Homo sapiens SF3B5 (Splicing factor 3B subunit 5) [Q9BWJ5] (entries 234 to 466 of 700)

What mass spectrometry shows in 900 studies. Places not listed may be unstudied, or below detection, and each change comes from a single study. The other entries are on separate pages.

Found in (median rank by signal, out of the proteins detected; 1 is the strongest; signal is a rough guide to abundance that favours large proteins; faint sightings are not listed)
  HCT116 cells [rank 1800 of 5300 (31 studies, middle half 1300 to 2500)]
  MelJuSo cells [rank 1700 of 5000 (2 studies, 1300 to 2200)]
  HD-MB03 cells [rank 1600 of 4300 (2 studies, 740 to 2500)]
  activated CD4+ T cells [rank 1400 of 3400 (1 study)]
  kidney organoids [rank 1400 of 3500 (1 study)]
  head and neck squamous cell carcinoma tumor [rank 2300 of 9200 (1 study)]
  TIG-3 cells [rank 2000 of 6700 (1 study)]
  mesenchymal stem cells [rank 1800 of 5400 (2 studies, 1500 to 2100)]
  A431/CCKBR cells [rank 1500 of 3500 (1 study)]
  AML cells [rank 1900 of 6000 (3 studies, 680 to 2600)]
  lentoid bodies [rank 2300 of 8700 (1 study)]
  U2OS cells [rank 2000 of 6500 (14 studies, middle half 1600 to 3200)]
  keratinocytes [rank 1600 of 4100 (4 studies, 1600 to 1900)]
  AML blasts [rank 1800 of 5000 (1 study)]
  THP-1 cells (Homo sapiens with Mycobacterium marinum) [rank 1400 of 3100 (1 study)]
  MCF-7 cells [rank 1700 of 4600 (25 studies, middle half 920 to 2300)]
  K562 cells [rank 1900 of 5900 (17 studies, middle half 1300 to 2800)]
  1BR3-hTERT cells [rank 2100 of 7400 (1 study)]
  Caki-2 cells [rank 1400 of 3300 (1 study)]
  cervical squamous cell carcinoma cells [rank 2000 of 6300 (1 study)]
  urothelial tumor cells [rank 1500 of 3700 (1 study)]
  RD cells [rank 2200 of 7700 (2 studies, 1500 to 2900)]
  HCT-15 cells [rank 1900 of 5900 (2 studies, 290 to 3500)]
  MKL-1 cells (Homo sapiens with Merkel cell polyomavirus) [rank 1600 of 3900 (1 study)]
  SUIT-2 cells [rank 1200 of 2300 (2 studies, 1100 to 1300)]
  WM-266-4 cells [rank 1200 of 2500 (1 study)]
  bone marrow plasma cells [rank 1800 of 4900 (2 studies, 880 to 2700)]
  urothelial tumoroids [rank 1600 of 3800 (1 study)]
  Expi293F cells [rank 1500 of 3400 (1 study)]
  THP-1 macrophages [rank 1800 of 5200 (6 studies, 1100 to 3200)]
  gastric cancer cell lines [rank 2200 of 7500 (1 study)]
  induced regulatory T cells [rank 1500 of 3500 (1 study)]
  vertebra bone marrow [rank 1900 of 5400 (1 study)]
  N/TERT-1 keratinocytes [rank 2100 of 6900 (1 study)]
  medulloblastoma [rank 2200 of 7700 (2 studies, 1700 to 2800)]
  NT2 cells [rank 2000 of 6100 (2 studies, 840 to 3200)]
  1321N1 cells [rank 2700 of 11000 (1 study)]
  SNU-C5 cells (Homo sapiens with Escherichia coli) [rank 2500 of 9100 (1 study)]
  cerebral organoids [rank 2000 of 5700 (8 studies, middle half 1700 to 2300)]
  MIA PaCa-2 cells [rank 1900 of 5200 (10 studies, middle half 1100 to 2500)]
  PL45 cells [rank 1300 of 2500 (1 study)]
  A549 cells [rank 2100 of 6300 (22 studies, middle half 1300 to 2900)]
  MCF10A cells [rank 1700 of 4500 (8 studies, middle half 1600 to 2700)]
  KGN cells [rank 1700 of 4100 (3 studies, 1300 to 1800)]
  pancreatic duct-like organoids [rank 1900 of 5200 (2 studies, 1400 to 2300)]
  H441 cells [rank 2300 of 7700 (2 studies, 1400 to 3200)]
  low-grade serous ovarian carcinoma cell lines [rank 1900 of 5500 (1 study)]
  myotubes [rank 1300 of 2500 (1 study)]
  A549 cells (Homo sapiens with Influenza A virus) [rank 2200 of 7100 (4 studies, 1800 to 3100)]
  HaCaT cells (Homo sapiens with Human alphaherpesvirus 1) [rank 2000 of 5800 (1 study)]
  epidermis of skin equivalent [rank 1600 of 3700 (1 study)]
  BEAS-2B cells [rank 1900 of 5100 (2 studies, 660 to 3100)]
  NCI-H660 cells [rank 2600 of 9500 (1 study)]
  HepG2 cells [rank 2100 of 6400 (18 studies, middle half 1600 to 3000)]
  BJ-5ta cells [rank 2100 of 6400 (1 study)]
  peripheral blood mononuclear cells [rank 2100 of 6300 (2 studies, 590 to 3700)]
  MDA-MB-436 cells [rank 1100 of 1600 (1 study)]
  Capan-2 cells [rank 1300 of 2400 (3 studies, 1300 to 1400)]
  skin organoid epidermis [rank 2300 of 7100 (1 study)]
  ChiPS4 cells [rank 1700 of 3900 (1 study)]
  cultured cancer cells [rank 2500 of 8300 (1 study)]
  SaOS-2 cells [rank 2000 of 5400 (2 studies, 1300 to 2700)]
  HPAF-II cells [rank 1400 of 2700 (3 studies, 820 to 1400)]
  OE33 cells [rank 1900 of 4600 (2 studies, 1600 to 2100)]
  iPSC-derived midbrain dopaminergic neurons [rank 2300 of 6800 (2 studies, 1300 to 3200)]
  esophagus [rank 2100 of 5800 (3 studies, 990 to 2600)]
  LUHMES cells [rank 1900 of 4700 (2 studies, 970 to 2800)]
  granulosa cells [rank 1800 of 4000 (4 studies, 1200 to 2100)]
  lymph node [rank 1300 of 2000 (1 study)]
  H1688 cells [rank 1300 of 2200 (1 study)]
  PANC-1 and stellate cell co-culture [rank 1300 of 2200 (1 study)]
  DKFZ-BT40 cells [rank 2100 of 5600 (1 study)]
  HFF-1 cells (Homo sapiens with Monkeypox virus) [rank 1600 of 3000 (1 study)]
  T24 cells [rank 2500 of 7700 (2 studies)]
  NCI-H23 cells [rank 2200 of 6100 (2 studies, 1200 to 3200)]
  jejunal enterocytes [rank 2200 of 6200 (1 study)]
  triple-negative breast cancer cells [rank 1300 of 2300 (1 study)]
  chronic lymphocytic leukemia cells [rank 1700 of 3600 (2 studies, 1300 to 2100)]
  SNU-C5 cells [rank 2500 of 8000 (1 study)]
  ECRF24 cells [rank 1600 of 3300 (1 study)]
  N/TERT keratinocytes [rank 2000 of 4700 (1 study)]
  adipose-derived stem cells [rank 1600 of 3100 (1 study)]
  HPAC cells [rank 1900 of 4300 (2 studies, 1300 to 2400)]
  pelvis bone marrow [rank 2100 of 5500 (1 study)]
  RPTEC/TERT1 cells [rank 1700 of 3300 (2 studies, 1300 to 2000)]
  blastocyst [rank 2200 of 5800 (1 study)]
  OMM2.3 cells [rank 1700 of 3300 (1 study)]
  H4 cells [rank 2100 of 5100 (1 study)]
  HPDE cells [rank 1500 of 2500 (1 study)]
  786-O cells [rank 1300 of 2200 (1 study)]
  LNCaP cells [rank 2300 of 6400 (4 studies, 870 to 4200)]
  thyroid [rank 1300 of 1900 (1 study)]
  fibroblasts [rank 2400 of 7000 (4 studies, 1600 to 3800)]
  MDA-MB-231 cells [rank 1900 of 4100 (22 studies, middle half 1300 to 2800)]
  blood neutrophils [rank 1600 of 3000 (4 studies, 1500 to 2600)]
  iPSC-derived neurons [rank 2200 of 5600 (2 studies, 1800 to 2600)]
  skin [rank 2100 of 5300 (2 studies, 2000 to 2300)]
  jejunal mucosa [rank 2400 of 6400 (1 study)]
  placental villi [rank 1700 of 3200 (1 study)]
  articular chondrocytes [rank 2500 of 7200 (1 study)]
  lymphoblastoid cells [rank 1800 of 3600 (2 studies, 1600 to 1900)]
  HT-1080 cells [rank 2400 of 6600 (4 studies, 820 to 4000)]
  iPSC-derived astrocytes (Homo sapiens with JC polyomavirus) [rank 2600 of 7600 (1 study)]
  conventional CD4+ T cells [rank 1600 of 3000 (1 study)]
  dental pulp stem cells [rank 2000 of 4400 (1 study)]
  A549 cells (Homo sapiens with Simian adenovirus Y25 with Severe acute respiratory syndrome coronavirus 2) [rank 2400 of 6400 (1 study)]
  QH cells [rank 1800 of 3500 (1 study)]
  U1 cells (Homo sapiens with Human immunodeficiency virus 1) [rank 2400 of 6400 (1 study)]
  EA.hy926 cells [rank 2700 of 7900 (2 studies, 2000 to 3400)]
  foreskin fibroblasts [rank 1600 of 3000 (3 studies, 1300 to 6200)]
  K029A cells [rank 2400 of 6600 (1 study)]
  pancreatic islets [rank 2200 of 5200 (2 studies, 1900 to 2500)]
  H226 cells [rank 1700 of 3100 (1 study)]
  monocyte-derived mature dendritic cells (Homo sapiens with Human alphaherpesvirus 2) [rank 1900 of 3900 (1 study)]
  DKFZ-BT66 cells [rank 2300 of 5700 (1 study)]
  CFPAC-1 cells [rank 1500 of 2300 (1 study)]
  OKF6/TERT1 cells [rank 2000 of 4100 (1 study)]
  fibroblasts (Homo sapiens with Murine respirovirus) [rank 2600 of 7300 (1 study)]
  monocyte-derived mature dendritic cells (Homo sapiens with Human alphaherpesvirus 1) [rank 1900 of 3900 (1 study)]
  skull bone marrow [rank 2000 of 4300 (1 study)]
  MEL202 R625G-DEG cells [rank 2700 of 7900 (1 study)]
  NCI-H2030 cells [rank 2300 of 5600 (2 studies, 2100 to 2500)]
  CD4+CCR6+ T cells [rank 2200 of 5000 (1 study)]
  HK-2 cells (Homo sapiens with Severe acute respiratory syndrome coronavirus 2) [rank 2000 of 4300 (1 study)]
  medulloblastoma tumor [rank 2800 of 8300 (1 study)]
  iPSC-derived podocytes [rank 1800 of 3400 (1 study)]
  mature monocyte-derived dendritic cells (Homo sapiens with human herpesvirus 1) [rank 1900 of 3800 (1 study)]
  SK-MEL-147 cells [rank 2800 of 8000 (1 study)]
  SQ20B cells [rank 1800 of 3200 (1 study)]
  hepatic stellate cells [rank 2500 of 6400 (1 study)]
  A375 cells [rank 2400 of 6000 (13 studies, middle half 1400 to 2900)]
  hepatocyte-like cells [rank 1800 of 3300 (1 study)]
  SK-HEP-1 cells [rank 1900 of 3600 (1 study)]
  mature monocyte-derived dendritic cells [rank 1900 of 3800 (1 study)]
  A549 cells (Homo sapiens with Severe acute respiratory syndrome coronavirus 2) [rank 2100 of 4500 (3 studies, 1100 to 2500)]
  BT-20 cells [rank 2400 of 6000 (2 studies, 1100 to 3800)]
  WM239A cells [rank 2700 of 7200 (1 study)]
  mature monocyte-derived dendritic cells (Homo sapiens with human herpesvirus 2) [rank 2000 of 3800 (1 study)]
  astrocytes (Homo sapiens with Severe acute respiratory syndrome coronavirus 2) [rank 2400 of 5600 (1 study)]
  LS180 cells [rank 3300 of 11000 (1 study)]
  lung adenocarcinoma cells [rank 2700 of 7100 (2 studies, 960 to 4400)]
  monocyte-derived mature dendritic cells [rank 2000 of 3900 (1 study)]
  SW620 cells [rank 2600 of 6500 (5 studies, 590 to 3500)]
  skin-derived mast cells [rank 2000 of 4100 (1 study)]
  TEX cells [rank 2600 of 6800 (1 study)]
  SNU-423 cells [rank 2600 of 6600 (1 study)]
  T47D cells [rank 2200 of 4700 (4 studies, 770 to 3500)]
  UM-UC-3 cells [rank 2300 of 5200 (1 study)]
  astrocytes (Homo sapiens with Human immunodeficiency virus 1 with Severe acute respiratory syndrome coronavirus 2) [rank 2400 of 5600 (1 study)]
  SK-N-SH cells (Homo sapiens with Severe acute respiratory syndrome coronavirus 2) [rank 2200 of 4600 (1 study)]
  A-498 cells [rank 2400 of 5300 (2 studies, 1400 to 3300)]
  hepatic progenitor cells [rank 1900 of 3400 (1 study)]
  BT-474 cells [rank 2500 of 6100 (3 studies, 1900 to 3400)]
  NCI-H1975 cells [rank 2900 of 7900 (1 study)]
  liver sinusoidal endothelial cells [rank 2700 of 6800 (1 study)]
  Hs 766T cells [rank 1600 of 2400 (2 studies, 1300 to 1900)]
  dermal fibroblasts [rank 2500 of 5800 (4 studies, 650 to 3700)]
  C1R cells [rank 1600 of 2200 (1 study)]
  NUGC cells [rank 1600 of 2200 (1 study)]
  melanoma cells [rank 2800 of 7400 (1 study)]
  SW480 and SW620 cells [rank 2000 of 3700 (1 study)]
  Burkitt lymphoma tumor [rank 2300 of 4900 (1 study)]
  OCI-AML3 cells [rank 2200 of 4300 (3 studies, 1100 to 3000)]
  CD3+ T cells [rank 1900 of 3100 (1 study)]
  pancreatic tumor [rank 3000 of 8200 (2 studies, 1600 to 4500)]
  SeAx cells [rank 2000 of 3500 (1 study)]
  AC16 cells (Homo sapiens with Severe acute respiratory syndrome coronavirus 2) [rank 2200 of 4400 (1 study)]
  bone marrow mesenchymal progenitor cells [rank 2000 of 3500 (1 study)]
  pheochromocytoma cells [rank 2000 of 3600 (1 study)]
  MOLT-4 cells [rank 2500 of 5600 (2 studies, 1900 to 3200)]
  SW480 cells [rank 2800 of 6900 (7 studies, 1100 to 3400)]
  endometrium [rank 2100 of 4000 (1 study)]
  Caco-2 cells [rank 2400 of 5200 (5 studies, 1700 to 3400)]
  stratum corneum [rank 2000 of 3500 (1 study)]
  BLM cells [rank 3000 of 7700 (1 study)]
  regulatory T cells [rank 1900 of 3100 (1 study)]
  HFF-1 cells [rank 2300 of 4700 (4 studies, 1700 to 2600)]
  colon organoids [rank 2400 of 4800 (2 studies, 950 to 3800)]
  pelvis [rank 2500 of 5400 (1 study)]
  AGS cells [rank 2700 of 6400 (2 studies, 2100 to 3400)]
  glioblastoma cells [rank 2900 of 7200 (3 studies, 970 to 3400)]
  dermal microvascular endothelial cells [rank 2800 of 6700 (2 studies, 2300 to 3300)]
  skin fibroblasts [rank 2200 of 4100 (4 studies, 1100 to 3400)]
  pancreatic tumor epithelium [rank 2000 of 3200 (1 study)]
  JSQ-3 cells [rank 2000 of 3300 (1 study)]
  skin tumor [rank 2800 of 6500 (1 study)]
  A673 cells [rank 2800 of 6300 (1 study)]
  iPS cells [rank 2300 of 4300 (3 studies, 1800 to 2500)]
  NB1 cells [rank 3200 of 8300 (2 studies, 2300 to 4100)]
  low-density neutrophils [rank 2000 of 3200 (1 study)]
  KMS-34 cells [rank 2400 of 4700 (1 study)]
  circulating osteoprogenitor cells [rank 1900 of 2900 (1 study)]
  THP-1 macrophages (Homo sapiens with Vaccinia virus) [rank 3000 of 7200 (1 study)]
  SF188 cells [rank 1900 of 2800 (1 study)]
  cholangiocytes [rank 3100 of 7500 (1 study)]
  neural stem cells [rank 3300 of 8400 (2 studies, 1700 to 4900)]
  urinary bladder [rank 2400 of 4600 (1 study)]
  SCC61 cells [rank 2100 of 3300 (1 study)]
  DAOY cells [rank 2800 of 5900 (2 studies, 2700 to 2900)]
  SW1990 cells [rank 3000 of 7000 (1 study)]
  ABC-1 cells [rank 2100 of 3300 (1 study)]
  T-REx-293 cells [rank 3100 of 7100 (2 studies, 3000 to 3100)]
  cancer-associated fibroblasts [rank 2900 of 6400 (1 study)]
  astrocytes [rank 2500 of 4800 (2 studies, 2400 to 2700)]
  MO3.13 cells [rank 2100 of 3200 (1 study)]
  coronary artery smooth muscle cells [rank 2200 of 3600 (2 studies)]
  pancreatic neuroendocrine neoplasm [rank 3100 of 7000 (1 study)]
  fibroblasts (Homo sapiens with Human betaherpesvirus 5) [rank 3000 of 6900 (1 study)]
  colon [rank 2500 of 4800 (3 studies, 2100 to 3300)]
  myoblasts [rank 2100 of 3400 (1 study)]
  cardiac organoids [rank 2700 of 5200 (2 studies, 2400 to 2900)]
  H4 neuroglioma cells [rank 2200 of 3500 (1 study)]
  HBEC3-KT cells [rank 2500 of 4600 (1 study)]
  RKO cells [rank 2800 of 5900 (5 studies, 1000 to 3200)]
  colorectal tumor [rank 2400 of 4000 (3 studies, 1700 to 2700)]
  SUM159PT cells [rank 2800 of 5600 (4 studies, 1200 to 4500)]
  hepatocytes [rank 2600 of 4800 (4 studies, 2000 to 3200)]
  cortical organoids [rank 2600 of 4900 (3 studies, 2500 to 3200)]
  BE(2)-C cells [rank 2700 of 5400 (2 studies, 760 to 4700)]
  placental villi (Homo sapiens with Zika virus) [rank 2100 of 3200 (1 study)]
  MEG-01 cells [rank 3200 of 7300 (2 studies, 1600 to 4800)]
  MCF7-TR cells [rank 2100 of 3100 (1 study)]
  iPSC-derived neuronal cells [rank 3300 of 7600 (1 study)]
  PSN1 cells [rank 3500 of 8900 (1 study)]
  femoral artery [rank 2300 of 3600 (1 study)]
  high-grade glioma [rank 2600 of 4600 (1 study)]
  cultured adipocytes [rank 2900 of 6000 (1 study)]
  C3A cells [rank 2200 of 3400 (1 study)]
  exocrine pancreas [rank 2900 of 5800 (2 studies, 2500 to 3300)]
  mammary xenograft tumor (Homo sapiens with Mus musculus) [rank 3500 of 8100 (1 study)]
  enteroids [rank 3100 of 6300 (1 study)]
  AsPC-1 cells [rank 2400 of 4000 (3 studies, 1300 to 2700)]
  OE19 cells [rank 2200 of 3200 (1 study)]